Pseudomonas aeruginosa DUF3828 domain-containing protein (PA2450)

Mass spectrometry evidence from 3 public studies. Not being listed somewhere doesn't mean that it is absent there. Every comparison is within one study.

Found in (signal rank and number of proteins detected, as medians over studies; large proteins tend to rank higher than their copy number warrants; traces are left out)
cultured cells (Pseudomonas aeruginosa with Pseudomonas phage phiKZ)  no. 1600 of 3300 (1 study)
cultured cells  no. 2100 of 3500 (2 studies, 1700 to 2500)
cultured cells (Pseudomonas aeruginosa with Pseudomonas phage WCHPA-P1)  no. 2400 of 3400 (1 study)